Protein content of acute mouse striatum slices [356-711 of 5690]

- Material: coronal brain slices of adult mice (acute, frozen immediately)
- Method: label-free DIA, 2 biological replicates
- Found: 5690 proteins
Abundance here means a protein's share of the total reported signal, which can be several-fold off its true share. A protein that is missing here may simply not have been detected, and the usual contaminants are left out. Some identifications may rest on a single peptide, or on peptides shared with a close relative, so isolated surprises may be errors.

Ras-related protein Rab-14 (Rab14): 0.055%; Ras-related protein Rab-6B (Rab6b): 0.055%; Neuronal-specific septin-3 (Septin3): 0.055%; Nucleoside diphosphate kinase A (Nme1): 0.055%; Myelin-associated glycoprotein (Mag): 0.055%; Ras-related protein Rab-1A (Rab1a): 0.055%; AP-2 complex subunit alpha-1 (Ap2a1): 0.054%; Dual specificity calcium/calmodulin-dependent 3',5'-cyclic nucleotide phosphodiesterase 1A (Pde1a): 0.054%; Leukocyte surface antigen CD47 (Cd47): 0.054%; V-type proton ATPase subunit F (Atp6v1f): 0.054%; Band 4.1-like protein 3 (Epb41l3): 0.054%; Plasma membrane calcium-transporting ATPase 4 (Atp2b4): 0.054%; cAMP and cAMP-inhibited cGMP 3',5'-cyclic phosphodiesterase 10A (Pde10a): 0.053%; Ras-related protein Rab-5A (Rab5a): 0.053%; Endoplasmin (Hsp90b1): 0.053%; Acetyl-CoA acetyltransferase, mitochondrial (Acat1): 0.053%; Tropomyosin alpha-1 chain (Tpm1): 0.053%; NADH dehydrogenase [ubiquinone] iron-sulfur protein 3, mitochondrial (Ndufs3): 0.052%; ATP-dependent 6-phosphofructokinase, platelet type (Pfkp): 0.052%; CB1 cannabinoid receptor-interacting protein 1 (Cnrip1): 0.052%; PHD finger protein 24 (Phf24): 0.052%; Beta-adducin (Add2): 0.052%; Isocitrate dehydrogenase [NAD] subunit gamma 1, mitochondrial (Idh3g): 0.052%; V-type proton ATPase subunit C 1 (Atp6v1c1): 0.052%; Syntaxin-1A (Stx1a): 0.052%; Aldehyde dehydrogenase 1A1 (Aldh1a1): 0.052%; EF-hand domain-containing protein D2 (Efhd2): 0.051%.
Dynein light chain 2, cytoplasmic (Dynll2): 0.051%; Carbonyl reductase [NADPH] 3 (Cbr3): 0.051%; NADH dehydrogenase [ubiquinone] iron-sulfur protein 6, mitochondrial (Ndufs6): 0.051%; Elongation factor Tu, mitochondrial (Tufm): 0.051%; Chaperone Ric-8B (Ric8b): 0.051%; NADH dehydrogenase [ubiquinone] 1 beta subcomplex subunit 8, mitochondrial (Ndufb8): 0.051%; Heat shock 70 kDa protein 4 (Hspa4): 0.051%; Major prion protein (Prnp): 0.051%; Apolipoprotein E (Apoe): 0.051%; NADH dehydrogenase [ubiquinone] 1 alpha subcomplex subunit 10, mitochondrial (Ndufa10): 0.05%; Heterogeneous nuclear ribonucleoprotein K (Hnrnpk): 0.05%; Phytanoyl-CoA hydroxylase-interacting protein-like (Phyhipl): 0.05%; ATP-dependent 6-phosphofructokinase, liver type (Pfkl): 0.049%; Endoplasmic reticulum chaperone BiP (Hspa5): 0.049%; NADH dehydrogenase [ubiquinone] 1 beta subcomplex subunit 2, mitochondrial (Ndufb2): 0.049%; Calreticulin (Calr): 0.049%; Actin-related protein 2 (Actr2): 0.049%; Aldehyde dehydrogenase, mitochondrial (Aldh2): 0.048%; NADH dehydrogenase [ubiquinone] 1 subunit C2 (Ndufc2): 0.048%; Actin-related protein 2/3 complex subunit 5-like protein (Arpc5l): 0.048%; Adenylyl cyclase-associated protein 2 (Cap2): 0.048%; Glutamate decarboxylase 2 (Gad2): 0.048%; Puromycin-sensitive aminopeptidase (Npepps): 0.048%; Secretogranin-2 (Scg2): 0.047%; D-beta-hydroxybutyrate dehydrogenase, mitochondrial (Bdh1): 0.047%; Receptor-type tyrosine-protein phosphatase zeta (Ptprz1): 0.047%; Synaptojanin-1 (Synj1): 0.047%.
Large ribosomal subunit protein P2 (Rplp2): 0.047%; Fumarate hydratase, mitochondrial (Fh): 0.047%; Sodium- and chloride-dependent GABA transporter 3 (Slc6a11): 0.047%; F-actin-capping protein subunit alpha-2 (Capza2): 0.047%; A-kinase anchor protein 5 (Akap5): 0.047%; Guanine nucleotide-binding protein G(i) subunit alpha-1 (Gnai1): 0.047%; V-type proton ATPase subunit H (Atp6v1h): 0.047%; Pyridoxal kinase (Pdxk): 0.047%; Calcium-dependent secretion activator 1 (Cadps): 0.047%; Dynamin-like GTPase OPA1, mitochondrial (Opa1): 0.046%; Myosin-11 (Myh11): 0.046%; Dynamin-1-like protein (Dnm1l): 0.046%; Beta-soluble NSF attachment protein (Napb): 0.046%; cAMP-dependent protein kinase catalytic subunit beta (Prkacb): 0.046%; Guanine nucleotide-binding protein G(I)/G(S)/G(O) subunit gamma-3 (Gng3): 0.046%; S-adenosylhomocysteine hydrolase-like protein 1 (Ahcyl1): 0.046%; Cytoplasmic aconitate hydratase (Aco1): 0.046%; Solute carrier family 12 member 5 (Slc12a5): 0.046%; Heat shock 70 kDa protein 12A (Hspa12a): 0.046%; Septin-11 (Septin11): 0.046%; SH3 domain-binding glutamic acid-rich-like protein 3 (Sh3bgrl3): 0.046%; Claudin-11 (Cldn11): 0.046%; Heterogeneous nuclear ribonucleoprotein A1 (Hnrnpa1): 0.045%; Leucine-rich glioma-inactivated protein 1 (Lgi1): 0.045%; Vesicle-associated membrane protein-associated protein B (Vapb): 0.045%; NADH dehydrogenase [ubiquinone] 1 alpha subcomplex subunit 2 (Ndufa2): 0.045%; Mitochondrial carrier homolog 2 (Mtch2): 0.045%.
Actin-related protein 2/3 complex subunit 3 (Arpc3): 0.045%; Ras-related C3 botulinum toxin substrate 1 (Rac1): 0.045%; Histone H2A type 1 (H2AC11/H2AC6/H2AC12/…): 0.045%; Isoaspartyl peptidase/L-asparaginase (Asrgl1): 0.045%; Protein-L-isoaspartate(D-aspartate) O-methyltransferase (Pcmt1): 0.045%; Purkinje cell protein 4-like protein 1 (Pcp4l1): 0.044%; Elongation factor 1-delta (Eef1d): 0.044%; Endophilin-B2 (Sh3glb2): 0.044%; NADH dehydrogenase [ubiquinone] 1 alpha subcomplex subunit 13 (Ndufa13): 0.044%; NADH dehydrogenase [ubiquinone] 1 beta subcomplex subunit 11, mitochondrial (Ndufb11): 0.044%; Pyruvate carboxylase, mitochondrial (Pc): 0.044%; LIM and SH3 domain protein 1 (Lasp1): 0.044%; Ras-related protein Rab-6A (Rab6a): 0.044%; NADH-ubiquinone oxidoreductase chain 3 (mt-Nd3): 0.044%; Coronin-1A (Coro1a): 0.044%; Dual specificity mitogen-activated protein kinase kinase 2 (Map2k2): 0.044%; Hypoxanthine-guanine phosphoribosyltransferase (Hprt1): 0.043%; Immunoglobulin superfamily member 8 (Igsf8): 0.043%; Ras-related protein Rab-7a (Rab7a): 0.043%; Hsc70-interacting protein (St13): 0.043%; Prohibitin 1 (Phb1): 0.043%; Dynactin subunit 2 (Dctn2): 0.043%; Reticulon-4 (Rtn4): 0.043%; cGMP-dependent 3',5'-cyclic phosphodiesterase (Pde2a): 0.043%; Dematin (Dmtn): 0.043%; Poly(rC)-binding protein 1 (Pcbp1): 0.043%; Heterogeneous nuclear ribonucleoprotein U (Hnrnpu): 0.043%.
MICOS complex subunit Mic19 (Chchd3): 0.042%; NADH dehydrogenase [ubiquinone] 1 beta subcomplex subunit 7 (Ndufb7): 0.042%; Myosin light polypeptide 6 (Myl6): 0.042%; Serine/threonine-protein phosphatase PP1-beta catalytic subunit (Ppp1cb): 0.042%; Protein NipSnap homolog 2 (Nipsnap2): 0.042%; Septin-8 (Septin8): 0.042%; NADH dehydrogenase [ubiquinone] 1 alpha subcomplex subunit 9, mitochondrial (Ndufa9): 0.042%; CD81 antigen (Cd81): 0.042%; CD166 antigen (Alcam): 0.042%; Band 4.1-like protein 1 (Epb41l1): 0.041%; Src substrate cortactin (Cttn): 0.041%; Serine/threonine-protein phosphatase 2A 55 kDa regulatory subunit B alpha isoform (Ppp2r2a): 0.041%; Myotrophin (Mtpn): 0.041%; Ras-related protein Rab-1B (Rab1b): 0.041%; Parathymosin (Ptms): 0.041%; NADH dehydrogenase [ubiquinone] 1 beta subcomplex subunit 6 (Ndufb6): 0.041%; Complexin-1 (Cplx1): 0.041%; NADH dehydrogenase [ubiquinone] iron-sulfur protein 5 (Ndufs5): 0.041%; Adenylate cyclase type 5 (Adcy5): 0.041%; Dihydropyrimidinase-related protein 4 (Dpysl4): 0.041%; Chronophin (Pdxp): 0.041%; Profilin-1 (Pfn1): 0.041%; Elongation factor 2 (Eef2): 0.041%; Proteasome subunit alpha type-7 (Psma7): 0.041%; Kinesin-like protein KIF3C (Kif3c): 0.04%; Ras/Rap GTPase-activating protein SynGAP (Syngap1): 0.04%; Calnexin (Canx): 0.04%.
Glycogen phosphorylase, brain form (Pygb): 0.04%; Mitochondrial import inner membrane translocase subunit Tim9 (Timm9): 0.04%; Isocitrate dehydrogenase [NADP], mitochondrial (Idh2): 0.04%; Disks large homolog 4 (Dlg4): 0.04%; V-type proton ATPase 16 kDa proteolipid subunit c (Atp6v0c): 0.04%; Transcription elongation factor A protein-like 5 (Tceal5): 0.04%; Solute carrier family 2, facilitated glucose transporter member 3 (Slc2a3): 0.04%; Mitogen-activated protein kinase 3 (Mapk3): 0.039%; Fatty acid-binding protein 5 (Fabp5): 0.039%; NADH dehydrogenase [ubiquinone] 1 alpha subcomplex subunit 8 (Ndufa8): 0.039%; Saccharopine dehydrogenase-like oxidoreductase (Sccpdh): 0.039%; Dihydropyrimidinase-related protein 3 (Dpysl3): 0.039%; Heterogeneous nuclear ribonucleoproteins C1/C2 (Hnrnpc): 0.039%; Vesicle-associated membrane protein-associated protein A (Vapa): 0.039%; Ferritin heavy chain (Fth1): 0.039%; Hyaluronan and proteoglycan link protein 1 (Hapln1): 0.039%; Ras-related protein Rap-1b (Rap1b): 0.039%; Electrogenic sodium bicarbonate cotransporter 1 (Slc4a4): 0.039%; Neurofilament heavy polypeptide (Nefh): 0.039%; CYFIP-related Rac1 interactor B (Cyrib): 0.038%; Ubiquitin thioesterase OTUB1 (Otub1): 0.038%; NADH dehydrogenase [ubiquinone] iron-sulfur protein 2, mitochondrial (Ndufs2): 0.038%; Calcium/calmodulin-dependent protein kinase type II subunit delta (Camk2d): 0.038%; Sorting and assembly machinery component 50 homolog (Samm50): 0.038%; Vacuolar protein sorting-associated protein 35 (Vps35): 0.038%; NADH dehydrogenase [ubiquinone] 1 beta subcomplex subunit 4 (Ndufb4): 0.038%; Histone H1.0 (H1-0): 0.038%.
Glycerol-3-phosphate dehydrogenase 1-like protein (Gpd1l): 0.038%; Dihydropteridine reductase (Qdpr): 0.038%; Microtubule-associated protein RP/EB family member 2 (Mapre2): 0.038%; D-3-phosphoglycerate dehydrogenase (Phgdh): 0.038%; Platelet-activating factor acetylhydrolase IB subunit alpha2 (Pafah1b2): 0.038%; Cell division control protein 42 homolog (Cdc42): 0.038%; Peptidyl-prolyl cis-trans isomerase NIMA-interacting 1 (Pin1): 0.038%; Poly(rC)-binding protein 2 (Pcbp2): 0.037%; T-complex protein 1 subunit theta (Cct8): 0.037%; Serine/arginine-rich splicing factor 1 (Srsf1): 0.037%; Cytoplasmic dynein 1 heavy chain 1 (Dync1h1): 0.037%; NADH dehydrogenase [ubiquinone] 1 beta subcomplex subunit 9 (Ndufb9): 0.037%; S-phase kinase-associated protein 1 (Skp1): 0.037%; Serine/threonine-protein kinase PAK 1 (Pak1): 0.037%; Heterogeneous nuclear ribonucleoprotein H (Hnrnph1): 0.037%; Serine/arginine-rich splicing factor 3 (Srsf3): 0.037%; Proteasome subunit alpha type-1 (Psma1): 0.036%; Protein tweety homolog 1 (Ttyh1): 0.036%; Neurocalcin-delta (Ncald): 0.036%; Mth938 domain-containing protein (Aamdc): 0.036%; Unconventional myosin-Va (Myo5a): 0.036%; Aromatic-L-amino-acid decarboxylase (Ddc): 0.036%; Protein piccolo (Pclo): 0.036%; T-complex protein 1 subunit eta (Cct7): 0.036%; RNA-binding protein FUS (Fus): 0.036%; Neurofascin (Nfasc): 0.036%; Electron transfer flavoprotein subunit beta (Etfb): 0.036%.
Rho-related GTP-binding protein RhoG (Rhog): 0.036%; Mitochondrial glutamate carrier 1 (Slc25a22): 0.035%; Eukaryotic initiation factor 4A-I (Eif4a1): 0.035%; FXYD domain-containing ion transport regulator 7 (Fxyd7): 0.035%; Elongation factor 1-gamma (Eef1g): 0.035%; Ras-related protein Rab-2A (Rab2a): 0.035%; Guanine nucleotide-binding protein subunit beta-5 (Gnb5): 0.035%; Potassium voltage-gated channel subfamily A member 4 (Kcna4): 0.035%; Alpha-soluble NSF attachment protein (Napa): 0.035%; Transaldolase (Taldo1): 0.035%; Adenylyl cyclase-associated protein 1 (Cap1): 0.034%; Thymosin beta-10 (Tmsb10): 0.034%; Guanine nucleotide-binding protein G(q) subunit alpha (Gnaq): 0.034%; Versican core protein (Vcan): 0.034%; Ras-related protein Rab-3C (Rab3c): 0.034%; OX-2 membrane glycoprotein (Cd200): 0.034%; Phospholipid phosphatase 3 (Plpp3): 0.034%; Large ribosomal subunit protein eL6 (Rpl6): 0.034%; Hemoglobin subunit beta-1 (Hbb-b1): 0.034%; T-complex protein 1 subunit gamma (Cct3): 0.034%; Methylglutaconyl-CoA hydratase, mitochondrial (Auh): 0.034%; C-terminal-binding protein 1 (Ctbp1): 0.034%; Cytochrome b-c1 complex subunit 9 (Uqcr10): 0.034%; Cullin-associated NEDD8-dissociated protein 1 (Cand1): 0.034%; AP-1 complex subunit beta-1 (Ap1b1): 0.034%; GTPase HRas (Hras): 0.034%; Enoyl-CoA hydratase, mitochondrial (Echs1): 0.034%.
Sodium-dependent dopamine transporter (Slc6a3): 0.033%; DnaJ homolog subfamily C member 5 (Dnajc5): 0.033%; Annexin A6 (Anxa6): 0.033%; TBC1 domain family member 24 (Tbc1d24): 0.033%; Peptidyl-prolyl cis-trans isomerase D (Ppid): 0.033%; N(G),N(G)-dimethylarginine dimethylaminohydrolase 1 (Ddah1): 0.033%; Methylmalonate-semialdehyde/malonate-semialdehyde dehydrogenase [acylating], mitochondrial (Aldh6a1): 0.033%; Small ribosomal subunit protein uS4 (Rps9): 0.033%; Neuronal growth regulator 1 (Negr1): 0.033%; Tyrosine-protein phosphatase non-receptor type 5 (Ptpn5): 0.033%; Argininosuccinate synthase (Ass1): 0.033%; Mitochondrial import inner membrane translocase subunit Tim13 (Timm13): 0.033%; T-complex protein 1 subunit alpha (Tcp1): 0.033%; Splicing factor, proline- and glutamine-rich (Sfpq): 0.033%; Glutathione S-transferase LANCL1 (Lancl1): 0.033%; Core histone macro-H2A.1 (Macroh2a1): 0.032%; Annexin A5 (Anxa5): 0.032%; Prostaglandin E synthase 3 (Ptges3): 0.032%; Glycogen phosphorylase, muscle form (Pygm): 0.032%; T-complex protein 1 subunit beta (Cct2): 0.032%; Transcriptional activator protein Pur-alpha (Pura): 0.032%; Ankyrin-3 (Ank3): 0.032%; T-complex protein 1 subunit zeta (Cct6a): 0.032%; Ankyrin repeat domain-containing protein 63 (Ankrd63): 0.032%; Synaptic vesicle membrane protein VAT-1 homolog-like (Vat1l): 0.032%; UMP-CMP kinase (Cmpk1): 0.032%; Serine/threonine-protein phosphatase 2A activator (Ptpa): 0.032%.
Mitochondrial carrier homolog 1 (Mtch1): 0.032%; Acyl carrier protein, mitochondrial (Ndufab1): 0.032%; Serine/threonine-protein phosphatase PP1-alpha catalytic subunit (Ppp1ca): 0.032%; Atlastin-1 (Atl1): 0.032%; Diacylglycerol kinase beta (Dgkb): 0.032%; Matrin-3 (Matr3): 0.032%; Small ribosomal subunit protein eS19 (Rps19): 0.032%; SH3 and multiple ankyrin repeat domains protein 3 (Shank3): 0.032%; Phosphatase and actin regulator 1 (Phactr1): 0.031%; Platelet-activating factor acetylhydrolase IB subunit beta (Pafah1b1): 0.031%; Small ribosomal subunit protein eS4 (Rps4x): 0.031%; FXYD domain-containing ion transport regulator 6 (Fxyd6): 0.031%; Large ribosomal subunit protein uL15 (Rpl27a): 0.031%; V-type proton ATPase subunit D (Atp6v1d): 0.031%; Gephyrin (Gphn): 0.031%; Fructose-bisphosphate aldolase B (Aldob): 0.031%; Myc box-dependent-interacting protein 1 (Bin1): 0.031%; Heat shock 70 kDa protein 4L (Hspa4l): 0.031%; Glutathione S-transferase A4 (Gsta4): 0.031%; Cell adhesion molecule 1 (Cadm1): 0.031%; Cytosolic non-specific dipeptidase (Cndp2): 0.031%; Synaptosomal-associated protein 47 (Snap47): 0.031%; Phosphoglucomutase-1 (Pgm1): 0.031%; Drebrin (Dbn1): 0.031%; Cysteine-rich protein 2 (Crip2): 0.031%; Tetraspanin-2 (Tspan2): 0.03%; Proteasome subunit beta type-1 (Psmb1): 0.03%.
Ankyrin-2 (Ank2): 0.03%; Disintegrin and metalloproteinase domain-containing protein 22 (Adam22): 0.03%; D-dopachrome decarboxylase (Ddt): 0.03%; Na(+)/H(+) exchange regulatory cofactor NHE-RF1 (Nherf1): 0.03%; Astrocytic phosphoprotein PEA-15 (Pea15): 0.03%; SH3-containing GRB2-like protein 3-interacting protein 1 (Sgip1): 0.03%; Cell adhesion molecule 4 (Cadm4): 0.03%; Heterogeneous nuclear ribonucleoprotein A/B (Hnrnpab): 0.03%; Metallothionein-1 (Mt1): 0.03%; Band 4.1-like protein 2 (Epb41l2): 0.03%; EH domain-containing protein 1 (Ehd1): 0.03%; Small ribosomal subunit protein uS2 (Rpsa): 0.03%; Metallothionein-3 (Mt3): 0.03%; Intercellular adhesion molecule 5 (Icam5): 0.03%; Myosin regulatory light chain 12B (Myl12b): 0.03%; Sideroflexin-5 (Sfxn5): 0.03%; Cytochrome c oxidase subunit 7C, mitochondrial (Cox7c): 0.03%; Aldo-keto reductase family 1 member A1 (Akr1a1): 0.03%; NADH dehydrogenase [ubiquinone] 1 alpha subcomplex subunit 5 (Ndufa5): 0.03%; Small ribosomal subunit protein uS11 (Rps14): 0.03%; Auxilin (Dnajc6): 0.03%; Rabphilin-3A (Rph3a): 0.03%; Disks large homolog 1 (Dlg1): 0.029%; Inactive dipeptidyl peptidase 10 (Dpp10): 0.029%; BAR/IMD domain-containing adapter protein 2 (Baiap2): 0.029%; cAMP-regulated phosphoprotein 19 (Arpp19): 0.029%; EH domain-binding protein 1-like protein 1 (Ehbp1l1): 0.029%.
Protein stum homolog (Stum): 0.029%; Synaptic vesicle membrane protein VAT-1 homolog (Vat1): 0.029%; Abl interactor 1 (Abi1): 0.029%; NADH-cytochrome b5 reductase 3 (Cyb5r3): 0.029%; Tyrosine-protein phosphatase non-receptor type substrate 1 (Sirpa): 0.029%; Small ribosomal subunit protein eS6 (Rps6): 0.029%; Glyoxylate reductase/hydroxypyruvate reductase (Grhpr): 0.029%; Glycerol-3-phosphate dehydrogenase [NAD(+)], cytoplasmic (Gpd1): 0.029%; Glutamate decarboxylase 1 (Gad1): 0.029%; 2-iminobutanoate/2-iminopropanoate deaminase (Rida): 0.029%; Epsin-1 (Epn1): 0.029%; Neural cell adhesion molecule L1 (L1cam): 0.029%; Growth factor receptor-bound protein 2 (Grb2): 0.029%; Guanine nucleotide-binding protein G(z) subunit alpha (Gnaz): 0.029%; Alcohol dehydrogenase class-3 (Adh5): 0.029%; Phosphofurin acidic cluster sorting protein 1 (Pacs1): 0.028%; Serine/arginine-rich splicing factor 2 (Srsf2): 0.028%; Mitochondrial proton/calcium exchanger protein (Letm1): 0.028%; Glia maturation factor beta (Gmfb): 0.028%; Metabotropic glycine receptor (Gpr158): 0.028%; Proteasome subunit alpha type-4 (Psma4): 0.028%; Protein bassoon (Bsn): 0.028%; NADH dehydrogenase [ubiquinone] 1 beta subcomplex subunit 5, mitochondrial (Ndufb5): 0.028%; ATP synthase F(1) complex subunit epsilon, mitochondrial (Atp5f1e): 0.028%; Electron transfer flavoprotein subunit alpha, mitochondrial (Etfa): 0.028%; CDK5 regulatory subunit-associated protein 2 (Cdk5rap2): 0.028%; Phosphatidylinositol 5-phosphate 4-kinase type-2 beta (Pip4k2b): 0.028%.
Breakpoint cluster region protein (Bcr): 0.028%; Dynactin subunit 1 (Dctn1): 0.028%; Large ribosomal subunit protein uL23 (Rpl23a): 0.028%; Ephexin-1 (Ngef): 0.028%; Dedicator of cytokinesis protein 3 (Dock3): 0.028%; Actin-related protein 2/3 complex subunit 2 (Arpc2): 0.028%; NADP-dependent malic enzyme, mitochondrial (Me3): 0.028%; Homer protein homolog 1 (Homer1): 0.028%; Adenylyltransferase and sulfurtransferase MOCS3 (Mocs3): 0.028%; Guanine nucleotide-binding protein G(olf) subunit alpha (Gnal): 0.028%; Glycerol-3-phosphate phosphatase (Pgp): 0.027%; Tubulin polymerization-promoting protein family member 3 (Tppp3): 0.027%; Ras-related protein Ral-A (Rala): 0.027%; Cysteine and glycine-rich protein 1 (Csrp1): 0.027%; Protein BRICK1 (Brk1): 0.027%; Large ribosomal subunit protein eL18 (Rpl18): 0.027%; Small ubiquitin-related modifier 3 (Sumo3): 0.027%; Kinesin-like protein KIF1A (Kif1a): 0.027%; Proteasome subunit alpha type-3 (Psma3): 0.027%; Phospholipid-transporting ATPase IA (Atp8a1): 0.027%; 1-phosphatidylinositol 4,5-bisphosphate phosphodiesterase beta-1 (Plcb1): 0.027%; Phosphoserine aminotransferase (Psat1): 0.027%; Coronin-1C (Coro1c): 0.027%; Heterogeneous nuclear ribonucleoprotein D-like (Hnrnpdl): 0.027%; Eukaryotic translation initiation factor 4B (Eif4b): 0.027%; Gamma-adducin (Add3): 0.027%; DnaJ homolog subfamily A member 2 (Dnaja2): 0.027%.
Adenosylhomocysteinase (Ahcy): 0.026%; Secretory carrier-associated membrane protein 1 (Scamp1): 0.026%; Sodium/potassium-transporting ATPase subunit beta-3 (Atp1b3): 0.026%; Ras-related protein Rab-10 (Rab10): 0.026%; Dihydropyrimidinase-related protein 5 (Dpysl5): 0.026%.